# Proteins co-purifying with an HA-tagged PUB1 truncation lacking the prion-like domain in Saccharomyces cerevisiae, compared with a background pull-down

PUB1 is a yeast mRNA-binding protein whose prion-like domain drives droplet formation and toxicity when the protein is overexpressed. This variant lacks that domain. It was HA-tagged, overexpressed and captured from whole-cell lysates on anti-HA beads. The control was an anti-HA capture from a PUB1 knock-down strain.

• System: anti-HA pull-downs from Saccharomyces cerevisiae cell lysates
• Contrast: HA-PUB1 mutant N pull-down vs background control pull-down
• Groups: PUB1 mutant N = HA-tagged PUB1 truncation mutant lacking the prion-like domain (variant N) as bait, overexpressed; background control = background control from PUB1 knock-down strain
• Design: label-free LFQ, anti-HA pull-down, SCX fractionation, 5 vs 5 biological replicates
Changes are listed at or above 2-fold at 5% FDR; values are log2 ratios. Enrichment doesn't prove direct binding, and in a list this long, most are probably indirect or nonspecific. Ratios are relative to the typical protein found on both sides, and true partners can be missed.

Of 3313 proteins compared, 275 were enriched.

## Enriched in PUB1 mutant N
PUB1 (Nuclear and cytoplasmic polyadenylated RNA-binding protein PUB1) [P32588]: +7.1; MRPL36 (Large ribosomal subunit protein bL31m) [P36531]: +6.1; YAT2 (Carnitine O-acetyltransferase YAT2) [P40017]: +5.1; MRPL22 (Large ribosomal subunit protein uL22m) [P53881]: +5.1; MRPL3 (Large ribosomal subunit protein mL44) [P36516]: +4.6; SGN1 (RNA-binding protein SGN1) [P40561]: +4.5; MRPL9 (Large ribosomal subunit protein uL3m) [P31334]: +4.4; HRB1 (Serine/arginine (SR)-type shuttling mRNA binding protein HRB1) [P38922]: +4.3; YMR226C (NADP-dependent 3-hydroxy acid dehydrogenase) [Q05016]: +4.1; MRPS35 (Small ribosomal subunit protein mS45) [P53292]: +4.1; MRPL51 (Large ribosomal subunit protein mL43) [Q06090]: +4.0; MRPL4 (Large ribosomal subunit protein uL29m) [P36517]: +4.0; MRPL13 (Large ribosomal subunit protein mL50) [Q02204]: +3.9; PET127 (Putative mitochondrial translation system component PET127) [P32606]: +3.7; TY2B-GR2/TY2B-F (Transposon Ty2-GR2 Gag-Pol polyprotein) [P0CX64]: +3.6; YGR250C (Uncharacterized RNA-binding protein YGR250C) [P53316]: +3.3; PFK26 (6-phosphofructo-2-kinase 1) [P40433]: +3.2; MRPL15 (Large ribosomal subunit protein mL57) [P36523]: +3.2; MDH1 (Malate dehydrogenase, mitochondrial) [P17505]: +3.2; MRPL24 (Large ribosomal subunit protein bL28m) [P36525]: +3.2; MRPL10 (Large ribosomal subunit protein uL15m) [P36520]: +3.2; MRPL33 (Large ribosomal subunit protein uL30m) [P20084]: +3.1.
PRE4 (Proteasome subunit beta type-7) [P30657]: +3.1; MRPL1 (Large ribosomal subunit protein uL1m) [Q04599]: +3.1; SCW4 (Probable family 17 glucosidase SCW4) [P53334]: +3.1; MRPL40 (Large ribosomal subunit protein uL24m) [P36534]: +3.0; YML131W (Uncharacterized membrane protein YML131W) [Q03102]: +2.9; MRPL28 (Large ribosomal subunit protein mL40) [P36527]: +2.9; MRPL49 (Large ribosomal subunit protein bL21m) [P40858]: +2.9; MRPL17 (Large ribosomal subunit protein mL46) [P36528]: +2.9; VID30 (GID complex subunit 1) [P53076]: +2.9; IDI1 (Isopentenyl-diphosphate delta-isomerase) [P15496]: +2.9; UBP6 (Ubiquitin carboxyl-terminal hydrolase 6) [P43593]: +2.8; ENO1 (Enolase 1) [P00924]: +2.8; CRC1 (Mitochondrial carnitine carrier) [Q12289]: +2.8; SLF1 (Protein SLF1) [Q12034]: +2.8; MUD2 (Splicing factor MUD2) [P36084]: +2.6; SSE2 (Heat shock protein homolog SSE2) [P32590]: +2.6; APE2 (Aminopeptidase 2, mitochondrial) [P32454]: +2.6; TDH2 (Glyceraldehyde-3-phosphate dehydrogenase 2) [P00358]: +2.5; GID7 (GID complex subunit 7) [P25569]: +2.5; MRPL27 (Large ribosomal subunit protein mL41) [P36526]: +2.5; HCH1 (Hsp90 co-chaperone HCH1) [P53834]: +2.5; PRB1 (Cerevisin) [P09232]: +2.4.
IMG2 (Large ribosomal subunit protein mL49) [P25642]: +2.4; AHP1 (Peroxiredoxin AHP1) [P38013]: +2.4; MRPL23 (Large ribosomal subunit protein uL13m) [Q12487]: +2.4; MRPL35 (Large ribosomal subunit protein mL38) [Q06678]: +2.3; YNL134C (Uncharacterized protein YNL134C) [P53912]: +2.3; MPT5 (Suppressor protein MPT5) [P39016]: +2.3; RSM25 (Small ribosomal subunit protein mS23) [P40496]: +2.3; XPT1 (Xanthine phosphoribosyltransferase 1) [P47165]: +2.3; CPR1 (Peptidyl-prolyl cis-trans isomerase) [P14832]: +2.2; PGI1 (Glucose-6-phosphate isomerase) [P12709]: +2.2; APE3 (Aminopeptidase Y) [P37302]: +2.2; HNT1 (Adenosine 5'-monophosphoramidase HNT1) [Q04344]: +2.2; AIM45 (Probable electron transfer flavoprotein subunit alpha, mitochondrial) [Q12480]: +2.2; TRX2 (Thioredoxin-2) [P22803]: +2.2; AMS1 (Alpha-mannosidase) [P22855]: +2.2; POM33 (Pore membrane protein of 33 kDa) [Q12164]: +2.1; UBC12 (NEDD8-conjugating enzyme UBC12) [P52491]: +2.1; TOS1 (Probable circularly permuted 1,3-beta-glucanase TOS1) [P38288]: +2.1; RSM24 (Small ribosomal subunit protein mS35) [Q03976]: +2.1; THI20 (Hydroxymethylpyrimidine/phosphomethylpyrimidine kinase THI20) [Q08224]: +2.1; RSM22 (Ribosome assembly protein RSM22, mitochondrial) [P36056]: +2.1; CCP1 (Cytochrome c peroxidase, mitochondrial) [P00431]: +2.1.
ASN2 (Asparagine synthetase [glutamine-hydrolyzing] 2) [P49090]: +2.1; PDX1 (Pyruvate dehydrogenase complex protein X component, mitochondrial) [P16451]: +2.1; IPP1 (Inorganic pyrophosphatase) [P00817]: +2.1; MRP7 (Large ribosomal subunit protein bL27m) [P12687]: +2.0; ALD4 (Potassium-activated aldehyde dehydrogenase, mitochondrial) [P46367]: +2.0; RAI1 (Decapping nuclease RAI1) [P53063]: +2.0; TYR1 (Prephenate dehydrogenase [NADP(+)]) [P20049]: +2.0; EXG1 (Glucan 1,3-beta-glucosidase I/II) [P23776]: +2.0; BMH2 (Protein BMH2) [P34730]: +2.0; PSG1 (PMA1 stabilization in the Golgi protein 1) [P36081]: +2.0; APJ1 (J domain-containing protein APJ1) [P53940]: +2.0; URA8 (CTP synthase 2) [P38627]: +2.0; PET10 (Protein PET10) [P36139]: +2.0; SES1 (Serine--tRNA ligase, cytoplasmic) [P07284]: +2.0; MEF1 (Elongation factor G, mitochondrial) [P25039]: +1.9; STI1 (Heat shock protein STI1) [P15705]: +1.9; SSA3 (Heat shock protein SSA3) [P09435]: +1.9; PGK1 (Phosphoglycerate kinase) [P00560]: +1.9; YBR225W (Uncharacterized protein YBR225W) [P38321]: +1.9; AAP1 (Alanine/arginine aminopeptidase) [P37898]: +1.9; SGT1 (Protein SGT1) [Q08446]: +1.9; YML6 (Large ribosomal subunit protein uL4m) [P51998]: +1.9.
CYS4 (Cystathionine beta-synthase) [P32582]: +1.9; TAL1 (Transaldolase) [P15019]: +1.9; YJL055W (LOG family protein YJL055W) [P47044]: +1.8; ESL2 (EST/SMG-like protein 2) [P36168]: +1.8; RSM7 (Small ribosomal subunit protein uS7m) [P47150]: +1.8; SMB1 (Small nuclear ribonucleoprotein-associated protein B) [P40018]: +1.8; DUG2 (Probable di- and tripeptidase DUG2) [P38149]: +1.8; RIB4 (6,7-dimethyl-8-ribityllumazine synthase) [P50861]: +1.8; TDH1 (Glyceraldehyde-3-phosphate dehydrogenase 1) [P00360]: +1.8; YGR111W (Uncharacterized protein YGR111W) [P53265]: +1.8; RRT8 (Outer spore wall protein RRT8) [Q08219]: +1.8; YPL150W (Putative serine/threonine-protein kinase YPL150W) [Q12152]: +1.7; ARE1 (Sterol O-acyltransferase 1) [P25628]: +1.7; YAP1801 (Clathrin coat assembly protein AP180A) [P38856]: +1.7; HSP104 (Heat shock protein 104) [P31539]: +1.7; DIB1 (Spliceosomal protein DIB1) [Q06819]: +1.7; AIM17 (Probable oxidoreductase AIM17) [P23180]: +1.7; MRPL31 (Large ribosomal subunit protein mL60) [P14063]: +1.7; ADH3 (Alcohol dehydrogenase 3, mitochondrial) [P07246]: +1.7; ARG5,6 (Protein ARG5,6, mitochondrial) [Q01217]: +1.7; BNR1 (BNI1-related protein 1) [P40450]: +1.6; TPK1 (cAMP-dependent protein kinase type 1) [P06244]: +1.6.
RDL1 (Thiosulfate:glutathione sulfurtransferase) [Q12305]: +1.6; TRX3 (Thioredoxin-3, mitochondrial) [P25372]: +1.6; TMA108 (Protein TMA108) [P40462]: +1.6; URA2 (Multifunctional protein URA2) [P07259]: +1.6; AAT2 (Aspartate aminotransferase, cytoplasmic) [P23542]: +1.6; THR4 (Threonine synthase) [P16120]: +1.6; GRX1 (Glutaredoxin-1) [P25373]: +1.6; MRPS5 (Small ribosomal subunit protein uS5m) [P33759]: +1.6; UBA2 (Ubiquitin-activating enzyme E1-like) [P52488]: +1.6; IMD3 (Inosine-5'-monophosphate dehydrogenase 3) [P50095]: +1.6; HSP26 (Heat shock protein 26) [P15992]: +1.6; YNL011C (Uncharacterized protein YNL011C) [P53980]: +1.6; MRP51 (Small ribosomal subunit protein bS1m) [Q02950]: +1.6; HSE1 (Class E vacuolar protein-sorting machinery protein HSE1) [P38753]: +1.6; YIR035C (Uncharacterized oxidoreductase YIR035C) [P40579]: +1.6; SSE1 (Heat shock protein homolog SSE1) [P32589]: +1.6; IMG1 (Large ribosomal subunit protein bL19m) [P25626]: +1.6; RSM27 (Small ribosomal subunit protein mS33) [P53305]: +1.5; NAB3 (Nuclear polyadenylated RNA-binding protein 3) [P38996]: +1.5; MET10 (Sulfite reductase [NADPH] flavoprotein component) [P39692]: +1.5; DAK1 (Dihydroxyacetone kinase 1) [P54838]: +1.5; UFD4 (Ubiquitin fusion degradation protein 4) [P33202]: +1.5.
ZTA1 (Probable quinone oxidoreductase) [P38230]: +1.5; GYP7 (GTPase-activating protein GYP7) [P48365]: +1.5; GUK1 (Guanylate kinase) [P15454]: +1.5; CYS3 (Cystathionine gamma-lyase) [P31373]: +1.5; DFM1 (DER1-like family member protein 1) [Q12743]: +1.5; MRPL25 (Large ribosomal subunit protein mL59) [P23369]: +1.5; TRM112 (Multifunctional methyltransferase subunit TRM112) [P53738]: +1.5; IMD4 (Inosine-5'-monophosphate dehydrogenase 4) [P50094]: +1.5; SSL2 (General transcription and DNA repair factor IIH helicase/translocase subunit XPB/SSL2) [Q00578]: +1.4; PIB2 (Glutamine sensor PIB2) [P53191]: +1.4; VID28 (GID complex subunit 5) [P40547]: +1.4; ERG13 (Hydroxymethylglutaryl-CoA synthase) [P54839]: +1.4; PRE7 (Proteasome subunit beta type-6) [P23724]: +1.4; SSK2 (MAP kinase kinase kinase SSK2) [P53599]: +1.4; ECM30 (Protein ECM30) [Q06673]: +1.4; MET5 (Sulfite reductase [NADPH] subunit beta) [P47169]: +1.4; RPE1 (Ribulose-phosphate 3-epimerase) [P46969]: +1.4; SAH1 (Adenosylhomocysteinase) [P39954]: +1.4; ALG1 (Chitobiosyldiphosphodolichol beta-mannosyltransferase) [P16661]: +1.4; SSD1 (Protein SSD1) [P24276]: +1.4; BFR1 (Nuclear segregation protein BFR1) [P38934]: +1.4; SPT23 (Protein SPT23) [P35210]: +1.4.
ADE3 (C-1-tetrahydrofolate synthase, cytoplasmic) [P07245]: +1.4; IRA1 (Inhibitory regulator protein IRA1) [P18963]: +1.4; SLM1 (Phosphatidylinositol 4,5-bisphosphate-binding protein SLM1) [P40485]: +1.4; YNL193W (Uncharacterized protein YNL193W) [P53870]: +1.4; PRE2 (Proteasome subunit beta type-5) [P30656]: +1.4; UME1 (Transcriptional regulatory protein UME1) [Q03010]: +1.4; PSP1 (Protein PSP1) [P50896]: +1.4; HSP78 (Heat shock protein 78, mitochondrial) [P33416]: +1.4; PRP8 (Pre-mRNA-splicing factor 8) [P33334]: +1.4; TDH3 (Glyceraldehyde-3-phosphate dehydrogenase 3) [P00359]: +1.4; BCP1 (Protein BCP1) [Q06338]: +1.4; SMX2 (Small nuclear ribonucleoprotein G) [P40204]: +1.4; ENO2 (Enolase 2) [P00925]: +1.4; SFA1 (S-(hydroxymethyl)glutathione dehydrogenase) [P32771]: +1.3; YOR283W (Broad-specificity phosphatase YOR283W) [Q12040]: +1.3; MRX9 (MIOREX complex component 9) [Q07349]: +1.3; GCG1 (Glutathione-specific gamma-glutamylcyclotransferase) [P32656]: +1.3; RPC53 (DNA-directed RNA polymerase III subunit RPC4) [P25441]: +1.3; PMD1 (Negative regulator of sporulation PMD1) [P32634]: +1.3; LPD1 (Dihydrolipoyl dehydrogenase, mitochondrial) [P09624]: +1.3; FSH3 (Family of serine hydrolases 3) [Q99369]: +1.3; CBP1 (Cytochrome B pre-mRNA-processing protein 1) [P07252]: +1.3.
NPL4 (Nuclear protein localization protein 4) [P33755]: +1.3; PNC1 (Nicotinamidase) [P53184]: +1.3; UFD1 (Ubiquitin fusion degradation protein 1) [P53044]: +1.3; GLN1 (Glutamine synthetase) [P32288]: +1.3; FAT1 (Very long-chain fatty acid transport protein) [P38225]: +1.3; GPM1 (Phosphoglycerate mutase 1) [P00950]: +1.3; YGL114W (Putative oligopeptide transporter YGL114W) [P53134]: +1.3; IDP1 (Isocitrate dehydrogenase [NADP], mitochondrial) [P21954]: +1.3; RRM3 (ATP-dependent DNA helicase RRM3) [P38766]: +1.3; SDS22 (Protein phosphatase 1 regulatory subunit SDS22) [P36047]: +1.3; SIS2 (Phosphopantothenoylcysteine decarboxylase subunit SIS2) [P36024]: +1.3; GYL1 (Probable GTPase-activating protein GYL1) [Q04322]: +1.3; YDL124W (NADPH-dependent alpha-keto amide reductase) [Q07551]: +1.3; GDI1 (Rab GDP-dissociation inhibitor) [P39958]: +1.3; SNP1 (U1 small nuclear ribonucleoprotein 70 kDa homolog) [Q00916]: +1.3; PAB1 (Polyadenylate-binding protein, cytoplasmic and nuclear) [P04147]: +1.3; YMR027W (Damage-control phosphatase YMR027W) [Q04371]: +1.2; GLE1 (mRNA export factor GLE1) [Q12315]: +1.2; RAV2 (Regulator of V-ATPase in vacuolar membrane protein 2) [Q03956]: +1.2; MRP4 (Small ribosomal subunit protein uS2m) [P32902]: +1.2; GDE1 (Glycerophosphocholine phosphodiesterase GDE1) [Q02979]: +1.2; KSP1 (Serine/threonine-protein kinase KSP1) [P38691]: +1.2.
HRK1 (Serine/threonine-protein kinase HRK1) [Q08732]: +1.2; MXR2 (Peptide methionine sulfoxide reductase 2) [P25566]: +1.2; BRR2 (Pre-mRNA-splicing helicase BRR2) [P32639]: +1.2; CDC40 (Pre-mRNA-processing factor 17) [P40968]: +1.2; YMR178W (Uncharacterized protein YMR178W) [Q03219]: +1.2; UTR4 (Enolase-phosphatase E1) [P32626]: +1.2; HSP82 (ATP-dependent molecular chaperone HSP82) [P02829]: +1.2; PRP40 (Pre-mRNA-processing protein PRP40) [P33203]: +1.2; FAB1 (1-phosphatidylinositol 3-phosphate 5-kinase FAB1) [P34756]: +1.2; SSA4 (Heat shock protein SSA4) [P22202]: +1.2; ALD3 (Aldehyde dehydrogenase [NAD(P)+] 2) [P54114]: +1.2; GIS4 (Protein GIS4) [Q04233]: +1.2; MDL2 (ATP-dependent permease MDL2, mitochondrial) [P33311]: +1.2; GPP2 (Glycerol-1-phosphate phosphohydrolase 2) [P40106]: +1.2; EGD1 (Nascent polypeptide-associated complex subunit beta-1) [Q02642]: +1.2; ADE1 (Phosphoribosylaminoimidazole-succinocarboxamide synthase) [P27616]: +1.2; UBA4 (Adenylyltransferase and sulfurtransferase UBA4) [P38820]: +1.2; DIG1 (Down-regulator of invasive growth 1) [Q03063]: +1.2; ELP4 (Elongator complex protein 4) [Q02884]: +1.1; HSP60 (Heat shock protein 60, mitochondrial) [P19882]: +1.1; GLK1 (Glucokinase-1) [P17709]: +1.1; SSK1 (Osmolarity two-component system protein SSK1) [Q07084]: +1.1.
SKI7 (Superkiller protein 7) [Q08491]: +1.1; RCN1 (Calcipressin-like protein) [P36054]: +1.1; QNS1 (Glutamine-dependent NAD(+) synthetase) [P38795]: +1.1; OSW7 (Outer spore wall protein 7) [P43611]: +1.1; IML1 (Vacuolar membrane-associated protein IML1) [P47170]: +1.1; TAF3 (Transcription initiation factor TFIID subunit 3) [Q12297]: +1.1; ATG33 (Autophagy-related protein 33) [Q06485]: +1.1; TFB2 (General transcription and DNA repair factor IIH subunit TFB2) [Q02939]: +1.1; MGE1 (GrpE protein homolog, mitochondrial) [P38523]: +1.1; RIM20 (pH-response regulator protein palA/RIM20) [Q12033]: +1.1; FAA1 (Long-chain-fatty-acid--CoA ligase 1) [P30624]: +1.1; UBP9 (Ubiquitin carboxyl-terminal hydrolase 9) [P39967]: +1.1; PSF2 (DNA replication complex GINS protein PSF2) [P40359]: +1.1; NUP85 (Nucleoporin NUP85) [P46673]: +1.1; URA6 (Uridylate kinase) [P15700]: +1.1; SSZ1 (Ribosome-associated complex subunit SSZ1) [P38788]: +1.0; SLT2 (Mitogen-activated protein kinase SLT2/MPK1) [Q00772]: +1.0; CAP2 (F-actin-capping protein subunit beta) [P13517]: +1.0; BIG1 (Protein BIG1) [P38813]: +1.0; MEF2 (Ribosome-releasing factor 2, mitochondrial) [P39677]: +1.0; TDA2 (Topoisomerase I damage affected protein 2) [P40045]: +1.0; EAF3 (Chromatin modification-related protein EAF3) [Q12432]: +1.0.
MAP2 (Methionine aminopeptidase 2) [P38174]: +1.0; PSK2 (Serine/threonine-protein kinase PSK2) [Q08217]: +1.0.

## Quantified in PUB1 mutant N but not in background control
PDR17 (Phosphatidylinositol transfer protein PDR17) [P53844]: 4/5 replicates; TY3B-I/TY3B-G/TY3A-I/… (Transposon Ty3-I Gag-Pol polyprotein) [Q7LHG5]: 5/5 replicates; NCE103 (Carbonic anhydrase) [P53615]: 5/5 replicates; SBA1 (Co-chaperone protein SBA1) [P28707]: 4/5 replicates; HMF1 (Protein HMF1) [P40037]: 5/5 replicates; YGP1 (Protein YGP1) [P38616]: 5/5 replicates; BAR1 (Barrierpepsin) [P12630]: 5/5 replicates; EGO2 (Protein EGO2) [Q3E830]: 4/5 replicates; UGA1 (4-aminobutyrate aminotransferase) [P17649]: 5/5 replicates; TY1B-MR1 (Transposon Ty1-MR1 Gag-Pol polyprotein) [Q04214]: 4/5 replicates; SPS19 (Peroxisomal 2,4-dienoyl-CoA reductase SPS19 [(3E)-enoyl-CoA-producing]) [P32573]: 5/5 replicates.
AEP3 (ATPase expression protein 3) [Q12089]: 4/5 replicates; ADE6 (Phosphoribosylformylglycinamidine synthase) [P38972]: 5/5 replicates; MLS1 (Malate synthase 1) [P30952]: 5/5 replicates; YLF2 (Obg-like ATPase homolog) [P38746]: 4/5 replicates; GRE3 (NADPH-dependent aldose reductase GRE3) [P38715]: 5/5 replicates; OPI10 (Protein OPI10) [Q08202]: 5/5 replicates; OCA1 (Putative tyrosine-protein phosphatase OCA1) [P50946]: 5/5 replicates; SWD1 (COMPASS component SWD1) [P39706]: 5/5 replicates; CDC15 (Cell division control protein 15) [P27636]: 4/5 replicates; ETR1 (Enoyl-[acyl-carrier-protein] reductase, mitochondrial) [P38071]: 5/5 replicates; SLU7 (Pre-mRNA-splicing factor SLU7) [Q02775]: 4/5 replicates.
VFA1 (VPS4-associated protein 1) [P40080]: 5/5 replicates; MOH1 (Protein yippee-like MOH1) [P38191]: 5/5 replicates; PNP1 (Purine nucleoside phosphorylase) [Q05788]: 4/5 replicates; DLS1 (Protein DLS1) [P40366]: 4/5 replicates; ADO1 (Adenosine kinase) [P47143]: 5/5 replicates; PDH1 (Probable 2-methylcitrate dehydratase) [Q12428]: 4/5 replicates; YFR006W (Uncharacterized peptidase YFR006W) [P43590]: 4/5 replicates; TOS3 (Serine/threonine-protein kinase TOS3) [P43637]: 4/5 replicates; YOR022C (Probable phospholipase YOR022C, mitochondrial) [Q12204]: 4/5 replicates.

PUB1 itself is among the most enriched proteins, confirming capture of the bait. Mitochondrial ribosomal proteins and the RNA-binding proteins SGN1, HRB1 and YGR250C are also enriched. Co-purification through shared RNA cannot be ruled out.